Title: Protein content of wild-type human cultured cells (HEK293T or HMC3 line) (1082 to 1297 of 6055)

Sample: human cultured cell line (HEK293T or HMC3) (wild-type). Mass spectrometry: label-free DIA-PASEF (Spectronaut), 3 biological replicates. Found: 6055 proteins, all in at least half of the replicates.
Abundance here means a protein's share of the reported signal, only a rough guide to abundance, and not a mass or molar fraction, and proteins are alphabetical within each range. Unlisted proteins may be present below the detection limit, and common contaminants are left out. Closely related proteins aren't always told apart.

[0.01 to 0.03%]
- Aladin (AAAS)
- ATP-binding cassette sub-family D member 3 (ABCD3)
- Actin-like protein 6A (ACTL6A)
- Double-stranded RNA-specific adenosine deaminase (ADAR)
- Alkyldihydroxyacetonephosphate synthase, peroxisomal (AGPS)
- AH receptor-interacting protein (AIP)
- A-kinase anchor protein 12 (AKAP12)
- Proline-rich AKT1 substrate 1 (AKT1S1)
- AP-3 complex subunit delta-1 (AP3D1)
- ADP-ribosylation factor-like protein 8B (ARL8B)
- Actin-related protein 2/3 complex subunit 3 (ARPC3)
- Ubiquitin-like-conjugating enzyme ATG3 (ATG3)
- ATP synthase peripheral stalk subunit F6, mitochondrial (ATP5PF)
- V-type proton ATPase subunit B, brain isoform (ATP6V1B2)
- Ataxin-7-like protein 3B (ATXN7L3B)
- cDNA, FLJ93619, highly similar to Homo sapiens PRP4 pre-mRNA processing factor 4 homolog (yeast) (PRPF4), mRNA (B2R7V4)
- Protein KRI1 homolog (B4DUT2)
- Large proline-rich protein BAG6 (BAG6)
- Ribosome biogenesis protein BRX1 homolog (BRIX1)
- TATA-binding protein-associated factor 172 (BTAF1)
- Transcription factor BTF3 homolog 4 (BTF3L4)
- Bystin (BYSL)
- UPF0488 protein C8orf33 (C8orf33)
- Carbonic anhydrase-related protein (CA8)
- Histone-arginine methyltransferase CARM1 (CARM1)
- Cysteine--tRNA ligase, cytoplasmic (CARS1)
- Carbonyl reductase [NADPH] 3 (CBR3)
- Chromobox protein homolog 1 (CBX1)
- Chromobox protein homolog 5 (CBX5)
- Cell division cycle and apoptosis regulator protein 1 (CCAR1)
- CD81 antigen (CD81)
- Cell division cycle 5-like protein (CDC5L)
- Parafibromin (CDC73)
- CCAAT/enhancer-binding protein zeta (CEBPZ)
- Protein cholesin (CHLSN)
- Probable cytosolic iron-sulfur protein assembly protein CIAO1 (CIAO1)
- Cytoskeleton-associated protein 4 (CKAP4)
- UMP-CMP kinase (CMPK1)
- CCHC-type zinc finger nucleic acid binding protein (CNBP)
- Cytochrome c oxidase assembly factor 6 homolog (COA6)
- Coatomer subunit gamma-1 (COPG1)
- COP9 signalosome complex subunit 2 (COPS2)
- Coronin-1B (CORO1B)
- Carbamoyl-phosphate synthase [ammonia], mitochondrial (CPS1)
- Cleavage and polyadenylation specificity factor subunit 3 (CPSF3)
- Cellular retinoic acid-binding protein 2 (CRABP2)
- Casein kinase II subunit alpha' (CSNK2A2)
- RNA polymerase-associated protein CTR9 homolog (CTR9)
- Cullin-1 (CUL1)
- Cullin 4B (CUL4B)
- Dolichyl-diphosphooligosaccharide--protein glycosyltransferase subunit DAD1 (DAD1)
- Small ribosomal subunit protein mS29 (DAP3)
- Acyl-CoA-binding protein (DBI)
- Dynactin subunit 1 (DCTN1)
- Dynactin subunit 3 (DCTN3)
- L-xylulose reductase (DCXR)
- Probable ATP-dependent RNA helicase DDX20 (DDX20)
- Probable ATP-dependent RNA helicase DDX23 (DDX23)
- Protein diaphanous homolog 1 (DIAPH1)
- H/ACA ribonucleoprotein complex subunit DKC1 (DKC1)
- Diphthine methyl ester synthase (DPH5)
- Dolichol-phosphate mannosyltransferase subunit 1 (DPM1)
- Protein dpy-30 homolog (DPY30)
- Protein Dr1 (DR1)
- Cytoplasmic dynein 1 intermediate chain 2 (DYNC1I2)
- Dynein light chain roadblock-type 1 (DYNLRB1)
- Proteasome adapter and scaffold protein ECM29 (ECPAS)
- Enhancer of mRNA-decapping protein 4 (EDC4)
- Eukaryotic initiation factor 4A-II (EIF4A2)
- ER membrane protein complex subunit 2 (EMC2)
- Protein 4.1 (EPB41)
- ERO1-like protein alpha (ERO1A)
- Extended synaptotagmin-1 (ESYT1)
- Exosome complex component RRP45 (EXOSC9)
- Protein FAM162A (FAM162A)
- Protein FAM50A (FAM50A)
- Filamin-B (FLNB)
- Gamma-aminobutyric acid receptor-associated protein-like 2 (GABARAPL2)
- Galactokinase (GALK1)
- Glutamine amidotransferase-like class 1 domain-containing protein 3, mitochondrial (GATD3)
- Gem-associated protein 5 (GEMIN5)
- Glutamine--fructose-6-phosphate aminotransferase [isomerizing] 1 (GFPT1)
- Gamma-glutamylcyclotransferase (GGCT)
- GRB10-interacting GYF protein 2 (GIGYF2)
- Alpha-galactosidase A (GLA)
- Glutamate dehydrogenase 1, mitochondrial (GLUD1)
- Guanine nucleotide-binding protein G(I)/G(S)/G(T) subunit beta-1 (GNB1)
- Glutamate-rich WD repeat-containing protein 1 (GRWD1)
- Transcription initiation factor IIB (GTF2B)
- Haloacid dehalogenase-like hydrolase domain-containing 5 (HDHD5)
- HEAT repeat-containing protein 3 (HEATR3)
- HIG1 domain family member 1A, mitochondrial (HIGD1A)
- Hydroxymethylglutaryl-CoA synthase, cytoplasmic (HMGCS1)
- Heterogeneous nuclear ribonucleoprotein U-like protein 1 (HNRNPUL1)
- Heterochromatin protein 1-binding protein 3 (HP1BP3)
- Heat shock factor-binding protein 1 (HSBP1)
- Huntingtin-interacting protein K (HYPK)
- Isochorismatase domain-containing protein 1 (ISOC1)
- Kinesin-1 heavy chain (KIF5B)
- KIF-binding protein (KIFBP)
- Ragulator complex protein LAMTOR1 (LAMTOR1)
- Ragulator complex protein LAMTOR3 (LAMTOR3)
- Ribosomal biogenesis protein LAS1L (LAS1L)
- LIM and SH3 domain protein 1 (LASP1)
- Protein lin-7 homolog C (LIN7C)
- Leucine-rich repeat-containing protein 40 (LRRC40)
- Protein LSM12 (LSM12)
- U6 snRNA-associated Sm-like protein LSm7 (LSM7)
- Protein LTV1 homolog (LTV1)
- Acyl-protein thioesterase 1 (LYPLA1)
- Melanoma-associated antigen D2 (MAGED2)
- MARCKS-related protein (MARCKSL1)
- Malignant T-cell-amplified sequence 1 (MCTS1)
- Small ribosomal subunit protein mS22 (MRPS22)
- Small ribosomal subunit protein mS27 (MRPS27)
- DNA mismatch repair protein Msh6 (MSH6)
- S-methyl-5'-thioadenosine phosphorylase (MTAP)
- Protein LYRIC (MTDH)
- Exosome RNA helicase MTR4 (MTREX)
- Condensin complex subunit 1 (NCAPD2)
- Condensin complex subunit 2 (NCAPH)
- NADH dehydrogenase [ubiquinone] 1 alpha subcomplex subunit 5 (NDUFA5)
- Neurofilament medium polypeptide (NEFM)
- MKI67 FHA domain-interacting nucleolar phosphoprotein (NIFK)
- Glycylpeptide N-tetradecanoyltransferase 1 (NMT1)
- Nucleolar complex protein 3 homolog (NOC3L)
- NSFL1 cofactor p47 (NSFL1C)
- RNA cytosine C(5)-methyltransferase NSUN2 (NSUN2)
- N-terminal Xaa-Pro-Lys N-methyltransferase 1 (NTMT1)
- Cytosolic Fe-S cluster assembly factor NUBP2 (NUBP2)
- Nucleoporin 160 (NUP160)
- Nuclear pore complex protein Nup205 (NUP205)
- Nuclear transport factor 2 (NUTF2)
- Platelet-activating factor acetylhydrolase IB subunit alpha1 (PAFAH1B3)
- 2',5'-phosphodiesterase 12 (PDE12)
- Xaa-Pro dipeptidase (PEPD)
- Peptidyl-prolyl cis-trans isomerase NIMA-interacting 1 (PIN1)
- Phosphatidylinositol transfer protein beta isoform (PITPNB)
- Pinin (PNN)
- Polyribonucleotide nucleotidyltransferase 1, mitochondrial (PNPT1)
- DNA-directed RNA polymerase II subunit RPB2 (POLR2B)
- DNA-directed RNA polymerases I, II, and III subunit RPABC3 (POLR2H)
- Peptidyl-prolyl cis-trans isomerase-like 4 (PPIL4)
- Protein phosphatase 1 regulatory subunit 7 (PPP1R7)
- Serine/threonine-protein phosphatase 2A 55 kDa regulatory subunit B alpha isoform (PPP2R2A)
- Serine/threonine-protein phosphatase 4 catalytic subunit (PPP4C)
- U4/U6 small nuclear ribonucleoprotein Prp3 (PRPF3)
- Pre-mRNA-splicing factor 38A (PRPF38A)
- Ribose-phosphate pyrophosphokinase 2 (PRPS2)
- Protein PRRC2C (PRRC2C)
- 26S proteasome non-ATPase regulatory subunit 7 (PSMD7)
- Proteasome activator complex subunit 2 (PSME2)
- Proteasome assembly chaperone 1 (PSMG1)
- Parathymosin (PTMS)
- Tyrosine-protein phosphatase non-receptor type 11 (PTPN11)
- Periodic tryptophan protein 1 homolog (PWP1)
- Pyrroline-5-carboxylate reductase 1, mitochondrial (PYCR1)
- Calpain-2 catalytic subunit (Q59EF6)
- KH domain-containing RNA-binding protein QKI (QKI)
- RNA binding protein fox-1 homolog 2 (RBFOX2)
- Pre-mRNA-splicing factor RBM22 (RBM22)
- RNA-binding protein 26 (RBM26)
- RNA-binding protein 28 (RBM28)
- Retinol dehydrogenase 11 (RDH11)
- Oligoribonuclease, mitochondrial (REXO2)
- Replication factor C subunit 4 (RFC4)
- RNA-binding protein with serine-rich domain 1 (RNPS1)
- Ribonuclease P protein subunit p30 (RPP30)
- Spliceosome associated factor 3, U4/U6 recycling protein (SART3)
- Signal peptidase complex catalytic subunit SEC11A (SEC11A)
- Vesicle-trafficking protein SEC22b (SEC22B)
- Solute carrier family 12 member 2 (SLC12A2)
- Synaptosomal-associated protein 29 (SNAP29)
- Signal peptidase complex subunit 3 (SPCS3)
- SRSF protein kinase 1 (SRPK1)
- Single-stranded DNA-binding protein, mitochondrial (SSBP1)
- Translocon-associated protein subunit gamma (SSR3)
- Translocon-associated protein subunit delta (SSR4)
- Double-stranded RNA-binding protein Staufen homolog 1 (STAU1)
- Serine/threonine-protein kinase 26 (STK26)
- Succinate--CoA ligase (SUCLA2)
- Succinate--CoA ligase [ADP/GDP-forming] subunit alpha, mitochondrial (SUCLG1)
- Synapse-associated protein 1 (SYAP1)
- Tubulin-folding cofactor B (TBCB)
- Tubulin-specific chaperone E (TBCE)
- Mitochondrial import inner membrane translocase subunit Tim9 (TIMM9)
- Voltage-gated monoatomic cation channel TMEM109 (TMEM109)
- Elongation factor Ts, mitochondrial (TSFM)
- Tubulin beta-4A chain (TUBB4A)
- Thioredoxin domain-containing protein 12 (TXNDC12)
- Thioredoxin domain-containing protein 17 (TXNDC17)
- Thioredoxin-like protein 1 (TXNL1)
- thioredoxin-disulfide reductase (TXNRD1)
- NEDD8-activating enzyme E1 catalytic subunit (UBA3)
- Ubiquitin-like modifier-activating enzyme 5 (UBA5)
- Ubiquitin-60S ribosomal protein L40 (UBA52)
- Ubiquitin-like modifier-activating enzyme 6 (UBA6)
- Ubiquitin-conjugating enzyme E2 S (UBE2S)
- Nucleolar transcription factor 1 (UBTF)
- Ubiquitin carboxyl-terminal hydrolase isozyme L3 (UCHL3)
- Uridine-cytidine kinase 1 (UCK1)
- Uridine 5'-monophosphate synthase (UMPS)
- Regulator of nonsense transcripts 1 (UPF1)
- Cytochrome b-c1 complex subunit 7 (UQCRB)
- Uroporphyrinogen decarboxylase (UROD)
- Ubiquitin carboxyl-terminal hydrolase 10 (USP10)
- Small subunit processome component 20 homolog (UTP20)
- Vesicle-associated membrane protein-associated protein A (VAPA)
- Serine/threonine-protein kinase VRK1 (VRK1)
- WD repeat-containing protein 18 (WDR18)
- Exportin-T (XPOT)
- Tyrosine--tRNA ligase, mitochondrial (YARS2)
- YTH domain-containing family protein 3 (YTHDF3)
- Zinc finger CCCH-type antiviral protein 1 (ZC3HAV1)
- Zinc finger CCCH-type antiviral protein 1-like (ZC3HAV1L)
- Zinc finger protein 428 (ZNF428)